# Hmgcs2, Hydroxymethylglutaryl-CoA synthase, mitochondrial, Mus musculus

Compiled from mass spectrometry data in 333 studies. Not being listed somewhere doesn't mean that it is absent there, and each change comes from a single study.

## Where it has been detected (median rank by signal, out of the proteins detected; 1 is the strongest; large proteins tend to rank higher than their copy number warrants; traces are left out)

proximal colon — rank 16 of 5900 (1 study)
intestinal epithelial cells — rank 21 of 7300 (1 study)
primary hepatocytes — rank 18 of 4900 (2 studies, 9 to 27)
cecum — rank 17 of 4200 (1 study)
liver — rank 24 of 4300 (100 studies, middle half 13 to 50)
hepatocytes — rank 23 of 3600 (6 studies, 11 to 170)
colon absorptive progenitor cells — rank 16 of 1600 (1 study)
colon crypt stem cells — rank 20 of 1600 (1 study)
large intestine — rank 66 of 7300 (1 study)
colon enterocytes — rank 39 of 1500 (1 study)
colon epithelial cells — rank 80 of 5800 (4 studies, 13 to 530)
colon secretory progenitor cells — rank 40 of 1100 (1 study)
ovary — rank 110 of 6900 (2 studies, 86 to 130)
testis — rank 120 of 4800 (10 studies, middle half 90 to 180)
colon tuft cells — rank 99 of 830 (1 study)
intestine — rank 310 of 7600 (3 studies, 54 to 540)
colon — rank 280 of 3700 (10 studies, middle half 120 to 480)
subcutaneous adipose tissue — rank 370 of 6200 (2 studies, 280 to 470)
colon epithelium (Mus musculus with Citrobacter rodentium) — rank 420 of 6300 (1 study)
dorsal root ganglion — rank 520 of 7900 (3 studies, 320 to 720)
liver sinusoidal endothelial cells — rank 530 of 6500 (1 study)
visceral adipose tissue — rank 590 of 6300 (2 studies, 490 to 690)
colon (Mus musculus with Citrobacter rodentium) — rank 510 of 4700 (1 study)
B cells — rank 460 of 3400 (1 study)
feces (microbial community with Mus musculus) — rank 220 of 750 (1 study)
distal colon — rank 670 of 6000 (1 study)
stomach — rank 780 of 7700 (3 studies, 77 to 1800)
forebrain — rank 840 of 7600 (1 study)
brain endothelial cells — rank 630 of 3100 (7 studies, 160 to 1300)
feces — rank 360 of 990 (1 study)
intestinal dendritic cells — rank 280 of 580 (1 study)
cecal contents (microbial community with Mus musculus) — rank 550 of 1800 (1 study)
reprogrammed hepatocytes — rank 800 of 3800 (1 study)
gonadal white adipocytes — rank 1100 of 7600 (1 study)
kidney cortex — rank 550 of 1700 (2 studies, 270 to 820)
cornea (Mus musculus with Homo sapiens) — rank 390 of 830 (1 study)
colonic mucus — rank 540 of 1500 (1 study)
spleen — rank 1300 of 8100 (7 studies, 850 to 3600)
sciatic nerve — rank 1100 of 6400 (5 studies, 670 to 1800)
circle of Willis — rank 890 of 4000 (1 study)
subcutaneous white adipose tissue — rank 1100 of 6100 (3 studies, 1000 to 2200)
thoracic aorta — rank 1300 of 7900 (1 study)
kidney tubules — rank 1200 of 6100 (2 studies, 1100 to 1300)
astrocytes — rank 1200 of 6200 (1 study)
superior mesenteric artery — rank 770 of 2400 (1 study)
gonadal adipose tissue — rank 1200 of 6400 (1 study)
alveolar type 2 cells — rank 960 of 3700 (1 study)
kidney — rank 1200 of 5500 (18 studies, middle half 900 to 1600)
cardiac outflow tract — rank 1400 of 6200 (1 study)
epididymal white adipose tissue — rank 1300 of 5500 (4 studies, 670 to 1900)
jejunum — rank 1200 of 4500 (4 studies, 460 to 2800)
kidney (Mus musculus with Mouse kidney parvovirus) — rank 800 of 2100 (1 study)
cortical GFP-negative cells — rank 1100 of 3900 (2 studies)
skeletal muscle fibers — rank 780 of 1800 (1 study)
paw skin — rank 1600 of 6900 (2 studies, 1600 to 1700)
gastric epithelial cells — rank 1300 of 4400 (1 study)
intestinal organoids — rank 1400 of 4600 (1 study)
intestinal crypts — rank 1300 of 3800 (2 studies, 450 to 2100)
AML12 cells — rank 1300 of 4100 (1 study)
spermatogonia — rank 1800 of 7300 (1 study)
cortical astrocytes — rank 1700 of 6500 (1 study)
aorta — rank 1300 of 3600 (5 studies, 670 to 3100)
glomerulus — rank 1500 of 4100 (4 studies, 1100 to 1700)
quadriceps muscle — rank 1400 of 3100 (1 study)
pancreatic epithelial cells — rank 1800 of 5400 (1 study)
cerebral microvessels — rank 1200 of 2300 (1 study)
back skin dermis — rank 1100 of 1900 (1 study)
heart — rank 1800 of 4700 (13 studies, middle half 400 to 2600)
ear dermis — rank 1100 of 2000 (1 study)
olfactory bulb — rank 1600 of 3600 (3 studies, 710 to 2300)
spermatocytes — rank 2200 of 7000 (1 study)
abscess interface (Mus musculus with Staphylococcus aureus) — rank 1300 of 2200 (1 study)
fetal liver HSPCs — rank 1700 of 3800 (1 study)
lung — rank 2300 of 6300 (11 studies, middle half 1900 to 3300)
round spermatids — rank 2300 of 6100 (2 studies, 1900 to 2800)
neuroblastoma tumor — rank 2700 of 8200 (2 studies, 2400 to 3000)
pancreas — rank 2600 of 7400 (2 studies, 1400 to 3900)
brown adipose tissue — rank 2300 of 5700 (4 studies, 1700 to 3100)
kidney glomerulus — rank 3000 of 8800 (1 study)
prostate — rank 1800 of 3100 (2 studies)
retina — rank 2800 of 7300 (3 studies, 2600 to 4800)
pancreatic islets — rank 2500 of 5700 (2 studies, 950 to 4100)
aortic root — rank 1700 of 2400 (1 study)
heart infarct border zone — rank 1800 of 2900 (1 study)
nucleus accumbens — rank 2600 of 5400 (1 study)
right ventricle — rank 2500 of 4900 (3 studies, 2400 to 2500)
small intestine — rank 2800 of 6000 (2 studies, 1400 to 4200)
mesangial cells — rank 2200 of 3500 (1 study)
sperm — rank 2500 of 4600 (2 studies, 2400 to 2500)
brainstem — rank 2100 of 3300 (1 study)
brain — rank 3100 of 7100 (12 studies, middle half 2600 to 4100)
cortex — rank 3100 of 6700 (1 study)
liver-recruited macrophages — rank 2600 of 4600 (1 study)
left ventricle — rank 2800 of 5100 (2 studies, 2500 to 3000)
small intestine epithelium — rank 2600 of 4200 (2 studies, 1900 to 3200)
cecal microbiota (microbial community with Mus musculus) — rank 3100 of 5900 (1 study)
skeletal muscle — rank 3300 of 6600 (2 studies, 2000 to 4600)
cerebellum — rank 3200 of 6000 (4 studies, 2200 to 3300)
inhibitory forebrain neurons — rank 2600 of 3800 (1 study)
neural retina — rank 3300 of 6200 (2 studies, 2500 to 4100)
cardiomyocytes — rank 3100 of 5500 (1 study)
hippocampus — rank 3500 of 6700 (10 studies, middle half 3100 to 3800)
midbrain — rank 3100 of 5100 (1 study)
cerebral cortex — rank 3600 of 7000 (3 studies, 3500 to 5000)
heart left ventricle — rank 3100 of 5100 (2 studies, 3100 to 3200)
hypothalamus — rank 3500 of 6300 (3 studies, 2200 to 3900)
microglia — rank 3700 of 7000 (3 studies, 2000 to 4700)
skin fibroblasts — rank 3300 of 5400 (1 study)
peritoneal macrophages — rank 3800 of 6800 (1 study)
bone marrow — rank 4100 of 7600 (2 studies, 2000 to 6100)
spinal cord — rank 3900 of 6900 (1 study)
NIH-3T3 cells — rank 3600 of 5700 (1 study)
adipose tissue — rank 3900 of 6500 (1 study)
striatum — rank 3800 of 6100 (6 studies, 2900 to 4700)
ileum — rank 3900 of 6100 (1 study)
thymus — rank 4400 of 7900 (2 studies, 4300 to 4600)
splenic red pulp macrophages — rank 4300 of 6400 (1 study)
prefrontal cortex — rank 4300 of 6400 (1 study)
thalamus — rank 5800 of 8800 (1 study)

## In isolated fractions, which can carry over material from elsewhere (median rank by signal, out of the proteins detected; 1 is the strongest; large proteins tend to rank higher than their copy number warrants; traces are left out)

liver, extracellular matrix — rank 9 of 2800 (1 study)
liver, membranes — rank 14 of 3500 (1 study)
liver, cytoplasm — rank 21 of 6600 (1 study)
liver, mitochondria — rank 12 of 1600 (9 studies, middle half 11 to 15)
liver, nuclear extract — rank 66 of 6500 (1 study)
primary hepatocytes, insoluble fraction — rank 53 of 2200 (1 study)
liver, decellularized extracellular matrix — rank 21 of 140 (1 study)
liver, nucleus — rank 150 of 2800 (1 study)
liver, extracellular vesicles — rank 150 of 1400 (1 study)
brain microvessels, microvascular fragments — rank 580 of 9100 (1 study)
liver, post-nuclear supernatant — rank 460 of 3800 (1 study)
testis, 80S ribosomes — rank 350 of 1400 (1 study)
hepatocytes, culture medium — rank 340 of 1400 (1 study)
blood plasma, extracellular vesicles — rank 380 of 1500 (1 study)
primary hepatocytes, culture medium — rank 820 of 2900 (1 study)
mesothelial cells, membranes — rank 1400 of 6000 (1 study)

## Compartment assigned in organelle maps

mitochondrion — liver

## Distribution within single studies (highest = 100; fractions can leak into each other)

liver mitochondria 100, kidney mitochondria 1, brown adipose tissue mitochondria 1, heart mitochondria 1
right ventricle 100, left ventricle 43, right atrium 30, left atrium 21
liver 100, skeletal muscle 33, heart 28, lung 25, down to spleen 20
liver 100, brain 6, kidney 6
kidney 100, lung 74
liver 100, brain 7, kidney 5
liver 100, large intestine 48, stomach 6, spleen 4, down to brain 1
dorsal root ganglion 100, sciatic nerve 55, paw skin 21, dorsal spinal cord 2
olfactory bulb 100, septum 37, striatum 30, tectum 18, down to hippocampus 16

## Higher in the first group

Pex2 knockout vs control — cerebellum of 10-day-old mice — 3.4-fold (n=5)
Pex2 knockout vs control — cerebral cortex of 10-day-old mice — 2.2-fold (n=5)
8 weeks high-fat diet vs 8 weeks regular chow — epididymal visceral white adipose tissue of mice — 2.7-fold (n=5)
4 weeks high-fat diet then 4 weeks chow vs 8 weeks regular chow — epididymal visceral white adipose tissue of mice — 2.9-fold (n=5)
type 2 diabetes (DMSO vehicle) vs healthy control — hippocampus of adult mice — 3.3-fold (n=4)
hymeglusin vs untreated control — mouse small intestinal organoids grown in culture — 3.1-fold (n=3)
differentiated enterocyte-like state (Wnt inhibition with IWP-2) vs crypt-like state (Wnt stimulation with CHIR99021) — mini-gut organoids grown from mouse Lgr5+ intestinal stem cells in Matrigel — 8-fold (n=3)
differentiated (Wnt inhibition, IWP-2) vs crypt-like (Wnt stimulation, CHIR99021) — mini-gut organoids grown in Matrigel from mouse Lgr5+ intestinal stem cells — 7.8-fold (n=3)
sepsis-associated acute kidney injury vs sepsis without kidney injury, both 24 h after LPS — kidney of adult male C57BL/6 mice — 5.6-fold (n=6)
ischemia-reperfusion injury vs sham, both on control diet — kidney of male mice — 5.4-fold (n=3)
ischemia-reperfusion injury vs sham, both on methionine-deprived diet — kidney of male mice — 3.1-fold (n=3)
methionine-deprived diet vs control diet, both after ischemia-reperfusion injury — kidney of male mice — 2.8-fold (n=3)
anti-THSD7A IgG vs control IgG, in wild-type mice — isolated glomeruli of mice — 1.5-fold (n=7)
podocyte-specific Thsd7a knockout vs wild type, both injected with control IgG — isolated glomeruli of mice — 1.9-fold (n=8)
high-fat diet and L-NAME vs standard chow diet — left ventricle of adult mice — 6.6-fold (n=5)
high-fat diet, L-NAME and chronic hypoxia vs standard chow diet — left ventricle of adult mice — 8.9-fold (n=5)
IMT vs vehicle, both on a chow diet — liver tissue of adult male C57BL/6N mice on a chow diet — 1.6-fold (n=3)
IMT vs vehicle, both on a high-fat diet — liver tissue of adult male C57BL/6N mice on a high-fat diet — 1.6-fold (n=3)
high-fat diet vs chow diet, both vehicle-treated — liver tissue of adult male C57BL/6N mice on a high-fat diet vs liver tissue of adult male C57BL/6N mice on a chow diet — 1.7-fold (n=3)
lanifibranor (30 mg/kg, 21 days) vs vehicle — liver of female Lal-/- (lysosomal acid lipase-deficient) mice — 2.8-fold (n=4)
p62 S351A knock-in vs p62 wild type, both with hepatocyte Atg7 knockout — cytoplasmic fraction of livers from 3-month-old C57BL/6 mice — 1.6-fold
p62 T352A knock-in vs p62 wild type, both with hepatocyte Atg7 knockout — cytoplasmic fraction of livers from 3-month-old C57BL/6 mice — 2.2-fold
cerulein-induced acute pancreatitis vs sham — pancreas of mice — 2.7-fold (n=6)
24 h 2D culture of primary hepatocytes vs whole liver — primary hepatocytes isolated from liver of adult male C57BL/6NTac mice and 2D-cultured vs liver of adult male C57BL/6NTac mice — 4.3-fold (n=8)
high-fat diet and L-NAME vs standard chow diet — right ventricle of adult mice — 6.8-fold (n=4)
high-fat diet, L-NAME and chronic hypoxia vs standard chow diet — right ventricle of adult mice — 4.8-fold (n=4)
round spermatids vs late diplotene spermatocytes — sorted male germ cells from mouse testis — 3.9-fold (n=3)
old vs young — back skin of mice — 1.7-fold (n=4)
dietary restriction vs ad libitum feeding — small intestinal crypts of old mice — 6.5-fold (n=4)
dietary restriction vs ad libitum feeding — small intestinal crypts of young mice — 3.8-fold (n=4)
Mov10l1 conditional knockout vs littermate control — testes of adult mice — 2.2-fold (n=5)

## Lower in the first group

high-fat diet vs regular chow diet, 3 months — aorta of Ldlr-deficient mice — 1.7-fold (n=4)
high-fat diet vs regular chow diet, 6 months — aorta of Ldlr-deficient mice — 2.3-fold (n=4)
smooth muscle Srf knockout vs Cre-negative control — whole aorta of Srf-floxed mice treated with tamoxifen — 2.1-fold (n=6)
4 weeks vs 1 week of age — brain of C57BL/6J mice — 2.8-fold (n=9)
epithelial Dhps deletion vs floxed control, both infected with Citrobacter rodentium — isolated colonic epithelial cells of mice — 2.6-fold (n=3)
wild-type C. rodentium-attached cells (6 dpi) vs uninfected — EpCAM+ colonic epithelial cells sorted from distal colon of C57BL/6 mice — 3.9-fold (n=3)
CRM12 C. rodentium-attached cells (6 dpi) vs uninfected — EpCAM+ colonic epithelial cells sorted from distal colon of C57BL/6 mice — 2.3-fold (n=3)
C. rodentium-attached vs non-attached cells, wild-type infection at 6 dpi — EpCAM+ colonic epithelial cells sorted from distal colon of C57BL/6 mice — 1.8-fold (n=3)
CMTR1 conditional knockout (Emx1-Cre) vs wild type — hippocampus of 10-week-old male mice — 1.4-fold (n=4)
4 weeks vs 1 week of age — kidney of C57BL/6J mice — 2.9-fold (n=10)
polypharmacy vs control, old males — left ventricle of old male C57BL/6JArc mice — 3.1-fold (n=7)
Apc/Smad4 intestinal cancer cachexia vs wild-type littermates, males — liver of C57BL/6N-background mice — 1.4-fold (n=2)
SEKI melanoma xenograft cachexia vs tumour-free controls, females — liver of BALB/c nude mice — 1.5-fold (n=2)
CGI-58 ASO vs control ASO, both on CDAHFD — liver of mice fed a choline-deficient, L-amino acid-defined, high-fat diet — 1.5-fold (n=6)
MYC-driven hepatocellular carcinoma (MYC on) vs normal liver (MYC off) — liver of LAP-tTA/tetO-MYC mice — 23-fold (n=9)
4 weeks vs 1 week of age — liver of C57BL/6J mice — 1.8-fold (n=10)
hepatocyte Tsc1 knockout vs wild type — livers of adult female mice after 24 h fasting — 1.5-fold (n=4)
hepatocyte Tsc1 knockout with RagA GTP vs wild type — livers of adult female mice after 24 h fasting — 3-fold (n=4)
hepatocyte-specific Atg7 knockout vs control — cytoplasmic fraction of livers from 3-month-old C57BL/6 mice — 2.5-fold
hepatocyte Atg7 knockout with p62 S351A vs control — cytoplasmic fraction of livers from 3-month-old C57BL/6 mice — 1.6-fold
14-week-old vs 4-week-old females — paw skin (dermis and epidermis) of C57BL/6J mice — 2.3-fold (n=4)
zygotene vs leptotene spermatocytes — sorted male germ cells from mouse testis — 1.6-fold (n=3)

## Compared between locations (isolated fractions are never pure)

brain capillary fraction vs whole brain lysate — Mus musculus — 18-fold higher (n=4)
isolated brain endothelial cells vs full brain tissue — Mus musculus — 87-fold higher (n=4)
GFP-positive interneurons vs GFP-negative cells, both from sham mice — Mus musculus — 3.5-fold lower (n=6)
GFP-positive interneurons vs GFP-negative cells, both sham — Mus musculus — quantified only in GFP- sham (n=6)
distal vs proximal colon epithelium — Mus musculus — 73-fold lower (n=4)
kidney vs liver — Mus musculus mitochondria — 220-fold lower (n=5)
kidney vs brain — Mus musculus — 1.5-fold lower (n=2)
kidney vs liver, ZT4 — Mus musculus nuclear extract — 160-fold lower (n=3)
kidney vs liver, ZT7 — Mus musculus nuclear extract — 60-fold lower (n=3)
kidney vs liver, ZT10 — Mus musculus nuclear extract — 200-fold lower (n=3)
abscess vs cortex, 4 days post infection — Mus musculus — quantified only in Cortex 4 dpi (n=3)
Lgr5-high cells vs Lgr5-low cells — Mus musculus — 1.8-fold higher (n=12)
liver vs heart — Mus musculus mitochondria — 710-fold higher (n=5)
liver vs kidney — Mus musculus — 4.6-fold higher (n=4)
liver vs brain — Mus musculus — 18-fold higher (n=2)
pericentric heterochromatin vs whole nuclei, liver — Mus musculus liver — 86-fold lower (n=3)
liver vs brain — Mus musculus — 14-fold higher (n=2)
lung vs kidney — Mus musculus — 1.6-fold lower (n=3)
lung vs liver, ZT7 — Mus musculus nuclear extract — 150-fold lower (n=3)
lung vs liver, ZT10 — Mus musculus nuclear extract — 590-fold lower (n=3)
right atrium vs right ventricle — heart tissue of mice — 3.4-fold lower (n=3)

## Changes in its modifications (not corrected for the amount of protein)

S456 phosphorylation (P54869): long-acting glucagon analogue vs vehicle, chow diet — liver of mice — 8.9-fold higher (n=4)
S456 phosphorylation (P54869): long-acting glucagon analogue vs vehicle, wild type on high-fat diet — liver of mice — 4.9-fold higher (n=4)